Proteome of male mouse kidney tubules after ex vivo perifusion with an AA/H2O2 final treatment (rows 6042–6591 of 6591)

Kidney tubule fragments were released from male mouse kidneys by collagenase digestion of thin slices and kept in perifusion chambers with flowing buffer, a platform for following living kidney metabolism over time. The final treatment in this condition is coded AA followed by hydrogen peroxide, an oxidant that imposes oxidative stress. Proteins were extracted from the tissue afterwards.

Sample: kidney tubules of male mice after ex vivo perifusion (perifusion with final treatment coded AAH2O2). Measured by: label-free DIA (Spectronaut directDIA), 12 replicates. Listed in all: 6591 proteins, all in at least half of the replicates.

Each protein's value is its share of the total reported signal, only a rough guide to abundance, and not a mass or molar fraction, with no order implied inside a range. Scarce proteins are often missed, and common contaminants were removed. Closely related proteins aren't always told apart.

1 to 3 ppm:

| gene | accession |
| --- | --- |
| Abca2 | P41234 |
| Abca7 | Q91V24 |
| Abca9 | Q8K449 |
| Abcc5 | Q9R1X5 |
| Ada | P03958 |
| Aff4 | Q9ESC8 |
| Aldh18a1 | Q9Z110 |
| Ammecr1l | Q8JZZ6 |
| Amot | Q8VHG2 |
| Amy1 | P00687 |
| Ankrd50 | A6H6J9 |
| Ap4b1 | Q9WV76 |
| Ap5b1 | Q3TAP4 |
| Ap5m1 | Q8BJ63 |
| Arhgap31 | A6X8Z5 |
| Arhgef15 | Q5FWH6 |
| Armh3 | Q6PD19 |
| Asb6 | Q91ZU1 |
| Atf2 | P16951 |
| B3galt5 | Q9JI67 |
| Bcl2l11 | O54918 |
| Bin2 | D3Z6Q9 |
| Btnl9 | Q8BJE2 |
| C2cd5 | Q7TPS5 |
| C5 | P06684 |
| C6 | E9Q6D8 |
| C9orf72 | Q6DFW0 |
| Camsap2 | Q8C1B1 |
| Capn5 | O08688 |
| Carm1 | Q9WVG6 |
| Casc3 | Q8K3W3 |
| Cavin3 | Q91VJ2 |
| Ccdc97 | Q9DBT3 |
| Ccpg1 | Q640L3 |
| Ccser1 | Q8C0C4 |
| Cct6b | Q61390 |
| Cdk12 | Q14AX6 |
| Cds1 | P98191 |
| Cep170 | Q6A065 |
| Cep41 | Q99NF3 |
| Chd8 | Q09XV5 |
| Cic | Q924A2 |
| Cinp | Q9D0V8 |
| Clcn2 | Q9R0A1 |
| Clns1a | Q61189 |
| Cnot4 | Q8BT14 |
| Cnot7 | Q60809 |
| Coro1a | O89053 |
| Coro2a | Q8C0P5 |
| Cpeb2 | Q812E0 |
| Cradd | O88843 |
| Cspp1 | B2RX88 |
| Cttnbp2 | B9EJA2 |
| Cttnbp2nl | Q99LJ0 |
| Cyct | P00015 |
| Dapk3 | O54784 |
| Dcaf1 | Q80TR8 |
| Ddhd2 | Q80Y98 |
| Ddx24 | Q9ESV0 |
| Ddx49 | Q4FZF3 |
| Ddx51 | Q6P9R1 |
| Dennd5a | Q6PAL8 |
| Dhx16 | G3X8X0 |
| Dip2b | Q3UH60 |
| Dlg5 | E9Q9R9 |
| Dlgap4 | B1AZP2 |
| Dnm3 | Q8BZ98 |
| Dnmt3a | O88508 |
| Dph1 | Q5NCQ5 |
| Dpy19l3 | Q71B07 |
| Dsg2 | O55111 |
| Dtna | Q9D2N4 |
| Eaf1 | Q9D4C5 |
| Ehmt2 | Q9Z148 |
| Eif2d | Q61211 |
| Entr1 | A2AIW0 |
| Ep400 | Q8CHI8 |
| Epb41l4a | P52963 |
| Ercc3 | P49135 |
| Ercc5 | P35689 |
| Eri3 | Q8C460 |
| Esrrg | P62509 |
| Exosc4 | Q921I9 |
| Exph5 | Q0VAV2 |
| Ezh1 | P70351 |
| Fam13a | Q8BGI4 |
| Fam171a1 | A2ATK9 |
| Fam83g | Q5SWY7 |
| Fastkd1 | Q6DI86 |
| Fbxo11 | Q7TPD1 |
| Fbxo3 | Q9DC63 |
| Fchsd2 | Q3USJ8 |
| Fem1b | Q9Z2G0 |
| Fhod1 | Q6P9Q4 |
| Fmnl3 | Q6ZPF4 |
| Fnbp4 | Q6ZQ03 |
| Foxp1 | P58462 |
| Frem2 | Q6NVD0 |
| Fzd1 | O70421 |
| Gab1 | Q9QYY0 |
| Gimap8 | Q75N62 |
| Gpx6 | Q91WR8 |
| Gtf2ird1 | Q9JI57 |
| H2ac20/Hist2h2aa1 | Q64523 |
| Hdgfl3 | Q9JMG7 |
| Hemk1 | Q921L7 |
| Hmgn2 | P09602 |
| Ifi47 | Q61635 |
| Ifitm3 | Q9CQW9 |
| Ift20 | Q61025 |
| Ift81 | O35594 |
| Il6st | Q00560 |
| Inpp4a | Q9EPW0 |
| Ints12 | Q9D168 |
| Ints14 | Q8R3P6 |
| Ints6 | Q6PCM2 |
| Ints8 | Q80V86 |
| Irak4 | Q8R4K2 |
| Itk | Q03526 |
| Itpk1 | Q8BYN3 |
| Itpkb | B2RXC2 |
| Jmjd1c | Q69ZK6 |
| Katnal1 | Q8K0T4 |
| Kcnq1 | P97414 |
| Kcp | Q3U492 |
| Kti12 | Q9D1R2 |
| Lats1 | Q8BYR2 |
| Lect2 | O88803 |
| Lrsam1 | Q80ZI6 |
| Lxn | P70202 |
| Lyst | P97412 |
| Magi3 | Q9EQJ9 |
| Map3k11 | Q80XI6 |
| Map3k3 | Q61084 |
| Max | P28574 |
| Mb21d2 | Q8C525 |
| Mbd1 | Q9Z2E2 |
| Mboat2 | Q8R3I2 |
| Mcc | G3UW40 |
| Mcf2l | Q64096 |
| Mcm4 | P49717 |
| Mdc1 | Q5PSV9 |
| Med12 | A2AGH6 |
| Med15 | Q924H2 |
| Med21 | Q9CQ39 |
| Med8 | Q9D7W5 |
| Mef2d | Q63943 |
| Mib2 | Q8R516 |
| Mkln1 | O89050 |
| Mknk1 | O08605 |
| Mlh1 | Q9JK91 |
| Mrfap1 | Q9CQL7 |
| Mthfd2l | D3YZG8 |
| Mthfr | Q9WU20 |
| Myo9a | Q8C170 |
| Myo9b | Q9QY06 |
| Myzap | Q3UIJ9 |
| N4bp2l2 | Q8JZS6 |
| Nbeal1 | E9PYP2 |
| Nbn | Q9R207 |
| Ncdn | Q9Z0E0 |
| Neo1 | P97798 |
| Nf2 | P46662 |
| Nfix | P70257 |
| Nfkbib | Q60778 |
| Ngp | O08692 |
| Nkap | Q9D0F4 |
| Nol11 | Q8BJW5 |
| Notch2 | O35516 |
| Nrip1 | Q8CBD1 |
| Ocrl | Q6NVF0 |
| Oxr1 | Q4KMM3 |
| Pag1 | Q3U1F9 |
| Pcf11 | G3X9Z4 |
| Pcp4l1 | Q6W8Q3 |
| Pde2a | Q922S4 |
| Phka2 | Q8BWJ3 |
| Pja1 | O55176 |
| Pja2 | Q80U04 |
| Plbd1 | Q8VCI0 |
| Plekha8 | Q80W71 |
| Plekhm2 | Q80TQ5 |
| Plxnb1 | Q8CJH3 |
| Pogz | Q8BZH4 |
| Postn | Q62009 |
| Ppip5k1 | A2ARP1 |
| Prepl | Q8C167 |
| Prkce | P16054 |
| Prmt6 | Q6NZB1 |
| Prmt7 | Q922X9 |
| Ptpn2 | Q06180 |
| Ptpn3 | A2ALK8 |
| Q3TQI7 | Q3TQI7 |
| Q3U595 | Q3U595 |
| Q8R092 | Q8R092 |
| Qsox1 | Q8BND5 |
| Rabepk | Q8VCH5 |
| Rapgef6 | Q5NCJ0 |
| Raph1 | F2Z3U3 |
| Rbm12b1 | Q80YR9 |
| Rbm45 | Q8BHN5 |
| Rc3h1 | Q4VGL6 |
| Repin1 | Q5U4E2 |
| Rere | Q80TZ9 |
| Ric1 | Q69ZJ7 |
| Rit1 | P70426 |
| Rnf2 | Q9CQJ4 |
| Rnf6 | Q9DBU5 |
| Rps26 | P62855 |
| Rsbn1l | D3Z0K6 |
| Rybp | Q8CCI5 |
| Sall2 | Q9QX96 |
| Scrn1 | Q9CZC8 |
| Secisbp2l | Q6A098 |
| Septin10 | Q8C650 |
| Serping1 | P97290 |
| Setd2 | E9Q5F9 |
| Setx | A2AKX3 |
| Sfswap | Q3USH5 |
| Sh3bp1 | P55194 |
| Sirt4 | Q8R216 |
| Slc22a19 | Q8VCA0 |
| Slx4 | Q6P1D7 |
| Smarcad1 | Q04692 |
| Smarcc1 | P97496 |
| Smg1 | Q8BKX6 |
| Smg7 | Q5RJH6 |
| Smg9 | Q9DB90 |
| Snrnp27 | Q8K194 |
| Sos1 | Q62245 |
| Spata13 | Q5DU57 |
| Spats2l | Q91WJ7 |
| Spg11 | Q3UHA3 |
| Spns1 | Q8R0G7 |
| Spry4 | Q9WTP2 |
| Srcap | A0A087WQ44 |
| Ston2 | Q8BZ60 |
| Strip1 | Q8C079 |
| Syde2 | E9PUP1 |
| Taf1 | Q80UV9 |
| Tbc1d2 | B1AVH7 |
| Tbc1d4 | Q8BYJ6 |
| Tep1 | P97499 |
| Tgfb1i1 | Q62219 |
| Thbs1 | P35441 |
| Tiam2 | Q6ZPF3 |
| Tmem129 | Q8K304 |
| Tmem242 | Q8VCR3 |
| Tmem41b | Q8K1A5 |
| Tmem67 | Q8BR76 |
| Tmod1 | P49813 |
| Topors | Q80Z37 |
| Trim13 | Q9CYB0 |
| Trim24 | Q64127 |
| Trim65 | Q8BFW4 |
| Trmt6 | Q8CE96 |
| Trnau1ap | Q80VC6 |
| Trpv5 | P69744 |
| Tsc1 | Q9EP53 |
| Tspan14 | Q8QZY6 |
| Tspan5 | P62080 |
| Ttc4 | Q8R3H9 |
| Ttc8 | Q8VD72 |
| Tti1 | Q91V83 |
| Tubal3 | Q3UX10 |
| Tubb1 | A2AQ07 |
| Tyw5 | A2RSX7 |
| Ulk3 | Q3U3Q1 |
| Unc93b1 | Q8VCW4 |
| Usp20 | Q8C6M1 |
| Usp31 | E9Q6Y8 |
| Usp32 | F8VPZ3 |
| Utp20 | Q5XG71 |
| Vps37a | Q8CHS8 |
| Wac | Q924H7 |
| Wdr35 | Q8BND3 |
| Wdr47 | Q8CGF6 |
| Wdr6 | Q99ME2 |
| Wwtr1 | Q9EPK5 |
| Zfp292 | Q9Z2U2 |
| Zfyve26 | Q5DU37 |
| Zg16 | Q8K0C5 |
| Znf219 | Q6IQX8 |
| Znf24 | Q91VN1 |
| Znf330 | Q922H9 |
| Znf394 | Q9Z1D9 |
| Znf511 | Q6P0X2 |
| Znf609 | Q8BZ47 |
| Zscan26 | Q5RJ54 |

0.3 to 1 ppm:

| gene | protein id |
| --- | --- |
| Abca5 | Q8K448 |
| Accs | A2AIG8 |
| Adar | Q99MU3 |
| Adarb1 | Q91ZS8 |
| Aida | Q8C4Q6 |
| Akap8l | Q9R0L7 |
| Amotl2 | Q8K371 |
| Anapc5 | Q8BTZ4 |
| Anks6 | Q6GQX6 |
| Arb2a | Q3TNH5 |
| Arid4a | F8VPQ2 |
| Arid5b | Q8BM75 |
| Arnt | P53762 |
| Atg4a | Q8C9S8 |
| Atm | Q62388 |
| Atn1 | O35126 |
| B3GNT2 | Q9Z222 |
| Baz2b | A2AUY4 |
| Bms1 | Q6PGF5 |
| Bnc2 | Q8BMQ3 |
| C4bpa | P08607 |
| Ca13 | Q9D6N1 |
| Camsap1 | A2AHC3 |
| Card10 | P58660 |
| Castor2 | Q8CAB8 |
| Cbx8 | Q9QXV1 |
| Cc2d2a | Q8CFW7 |
| Ccdc28a | Q8CEI3 |
| Cdh6 | P97326 |
| Cdk2ap1 | O35207 |
| Cdk5rap1 | Q8BTW8 |
| Cdkl5 | Q3UTQ8 |
| Cep135 | Q6P5D4 |
| Cep250 | Q60952 |
| Cep43 | Q66JX5 |
| Cfdp1 | O88271 |
| Ciz1 | Q8VEH2 |
| Clcn6 | O35454 |
| Cluap1 | Q8R3P7 |
| Cnst | Q8CBC4 |
| Col6a5 | A6H584 |
| Cpe | Q00493 |
| Cptp | Q8BS40 |
| Crppa | Q5RJG7 |
| Cul7 | Q8VE73 |
| Cyp2u1 | Q9CX98 |
| Dab2ip | Q3UHC7 |
| Dap | Q91XC8 |
| Daxx | O35613 |
| Dcbld1 | Q9D4J3 |
| Ddx52 | Q8K301 |
| Dhx34 | Q9DBV3 |
| Dnajc25 | A2ALW5 |
| Dnmbp | Q6TXD4 |
| Dop1b | Q3UHQ6 |
| Eif4enif1 | Q9EST3 |
| Elovl1 | Q9JLJ5 |
| Emilin1 | Q99K41 |
| Enpp4 | Q8BTJ4 |
| Entpd4 | Q9DBT4 |
| Epb41l4b | Q9JMC8 |
| Eps8l1 | Q8R5F8 |
| Eps8l3 | Q91WL0 |
| Esf1 | Q3V1V3 |
| Etnppl | Q8BWU8 |
| Fam114a1 | Q9D281 |
| Fam135a | Q6NS59 |
| Fbxl15 | Q91W61 |
| Fbxl20 | Q9CZV8 |
| Fbxl8 | Q8CIG9 |
| Fbxo28 | Q8BIG4 |
| Fbxw17 | Q8CFE8 |
| Foxo1 | Q9R1E0 |
| Galnt4 | O08832 |
| Gba1 | P17439 |
| Gchfr | P99025 |
| Gemin8 | Q8BHE1 |
| Gk5 | Q8BX05 |
| Gnb3 | Q61011 |
| Gnpnat1 | Q9JK38 |
| Golm1 | Q91XA2 |
| Gramd4 | Q8CB44 |
| Hira | Q61666 |
| Ibtk | Q6ZPR6 |
| Ifrd2 | Q9D8U0 |
| Igfbp2 | P47877 |
| Inava | Q7TN12 |
| Inip | Q3TXT3 |
| Inpp5k | Q8C5L6 |
| Ints10 | Q8K2A7 |
| Ipcef1 | Q5DU31 |
| Irak1 | Q62406 |
| Irf6 | P97431 |
| Irf9 | Q61179 |
| Irs1 | P35569 |
| Itgb4 | A2A863 |
| Jmjd7 | P0C872 |
| Kdm5c | P41230 |
| Kmt2a | P55200 |
| Lyrm9 | Q3UN90 |
| Lzts2 | Q91YU6 |
| Maged2 | Q9ER67 |
| Mak16 | Q8BGS0 |
| Map1b | P14873 |
| Map3k20 | Q9ESL4 |
| Marcksl1 | P28667 |
| Marf1 | Q8BJ34 |
| Mcm7 | Q61881 |
| Med27 | Q9DB40 |
| Mideas | E9Q2I4 |
| Mocos | Q14CH1 |
| Mphosph8 | Q3TYA6 |
| Mrc1 | Q61830 |
| Mrpl57 | Q9CQF8 |
| Mtmr11 | Q3V1L6 |
| Narf | Q9CYQ7 |
| Nckipsd | Q9ESJ4 |
| Neil1 | Q8K4Q6 |
| Nop14 | Q8R3N1 |
| Nsmce3 | Q9CPR8 |
| Ntpcr | Q9CQA9 |
| Orc3 | Q9JK30 |
| Osbp2 | Q5QNQ6 |
| Oscp1 | Q8BHW2 |
| Pald1 | P70261 |
| Palmd | Q9JHU2 |
| Pan2 | Q8BGF7 |
| Pcdh12 | O55134 |
| Pcnx3 | Q8VI59 |
| Pcsk5 | Q04592 |
| Phc2 | Q9QWH1 |
| Phf1 | Q9Z1B8 |
| Phip | Q8VDD9 |
| Plau | P06869 |
| Plcb4 | Q91UZ1 |
| Plxnd1 | Q3UH93 |
| Polr3c | Q9D483 |
| Ppil4 | Q9CXG3 |
| Prdm2 | A2A7B5 |
| Prkar2b | P31324 |
| Prkd3 | Q8K1Y2 |
| Prnp | P04925 |
| Prr3 | Q811B5 |
| Ptpn12 | P35831 |
| Q8C5K5 | Q8C5K5 |
| Q922M7 | Q922M7 |
| Qser1 | A0A338P6K9 |
| Rb1 | P13405 |
| Rbm15b | Q6PHZ5 |
| Rchy1 | Q9CR50 |
| Rfc3 | Q8R323 |
| Rgl2 | Q61193 |
| Rin3 | P59729 |
| Riox1 | Q9JJF3 |
| Rlim | Q9WTV7 |
| Ror1 | Q9Z139 |
| Rps6kc1 | Q8BLK9 |
| Rpusd2 | Q149F1 |
| Rwdd2b | Q99M03 |
| Scaf4 | Q7TSH6 |
| Senp1 | P59110 |
| Sgk3 | Q9ERE3 |
| She | Q8BSD5 |
| Sin3b | Q62141 |
| Sirt1 | Q923E4 |
| Slc23a2 | Q9EPR4 |
| Slc30a6 | Q8BJM5 |
| Slc4a7 | Q8BTY2 |
| Smndc1 | Q8BGT7 |
| Spice1 | Q8C804 |
| Spn | P15702 |
| St7 | Q99M96 |
| Stard4 | Q99JV5 |
| Stau2 | Q8CJ67 |
| Stk35 | Q80ZW0 |
| Sugp2 | Q8CH09 |
| Suz12 | Q80U70 |
| Syne1 | Q6ZWR6 |
| Sytl2 | Q99N50 |
| Tbce | Q8CIV8 |
| Tbx2 | Q60707 |
| Tcf20 | Q9EPQ8 |
| Tex14 | Q7M6U3 |
| Thada | A8C756 |
| Tlk1 | Q8C0V0 |
| Tmem131 | O70472 |
| Tnrc6a | Q3UHK8 |
| Trak1 | Q6PD31 |
| Trim35 | Q8C006 |
| Trim5 | E9PV98 |
| Trit1 | Q80UN9 |
| Ttf1 | Q62187 |
| Ttf2 | Q5NC05 |
| Tubgcp4 | Q9D4F8 |
| Tut1 | Q8R3F9 |
| Ulk1 | O70405 |
| Unk | Q8BL48 |
| Usp34 | Q6ZQ93 |
| Veph1 | A1A535 |
| Wdr41 | Q3UDP0 |
| Yaf2 | Q99LW6 |
| Yeats2 | Q3TUF7 |
| Zbtb1 | Q91VL9 |
| Zbtb21 | G3X9A3 |
| Zer1 | Q80ZJ6 |
| Zfand5 | O88878 |
| Znf143 | O70230 |
| Znf280c | Q6P3Y5 |
| Znf280d | Q68FE8 |
| Znf281 | Q99LI5 |
| Znf318 | Q99PP2 |
| Znf655 | Q9CZP3 |
| Znhit6 | Q3UFB2 |

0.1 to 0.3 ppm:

| gene | accession |
| --- | --- |
| Aff1 | O88573 |
| Ahdc1 | Q6PAL7 |
| Ankrd52 | Q8BTI7 |
| Aplf | Q9D842 |
| Arap2 | Q8BZ05 |
| Arhgef6 | Q8K4I3 |
| B3glct | Q8BHT6 |
| Ca5a | P23589 |
| Carnmt1 | Q80UY1 |
| Crybg3 | Q80W49 |
| Cwc25 | Q9DBF7 |
| Ddx10 | Q80Y44 |
| Dnah2 | P0C6F1 |
| Emx1 | Q04742 |
| Fam120b | Q6RI63 |
| Gtf2h3 | Q8VD76 |
| Ilrun | Q3TT38 |
| Irak2 | Q8CFA1 |
| Itga9 | B8JK39 |
| Katna1 | Q9WV86 |
| Kdm6a | O70546 |
| Mecom | P14404 |
| Mrpl52 | Q9D0Y8 |
| Mtmr7 | Q9Z2C9 |
| Nlrp14 | Q6B966 |
| Nom1 | Q3UFM5 |
| Phf11 | A6H5X4 |
| Pitpnm2 | Q6ZPQ6 |
| Plekhg1 | A0A5F8MPP0 |
| Pold3 | Q9EQ28 |
| Ppp6r2 | Q8R3Q2 |
| Prkci | Q62074 |
| Rai1 | Q61818 |
| Rnasel | Q05921 |
| Rplp1 | P47955 |
| Rsbn1 | Q80T69 |
| S100a11 | P50543 |
| Slc22a26 | Q91WJ2 |
| Sparcl1 | P70663 |
| Srek1 | Q8BZX4 |
| Tdrd7 | Q8K1H1 |
| Ush2A | Q2QI47 |
| Zbtb40 | Q6PCS8 |
| Znf467 | Q8JZL0 |
| Zscan21 | Q07231 |

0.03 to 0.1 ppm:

| gene name | accession |
| --- | --- |
| Mapk13 | Q9Z1B7 |
| Pick1 | Q62083 |

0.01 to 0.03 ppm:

| symbol | accession |
| --- | --- |
| Fsip2 | A2ARZ3 |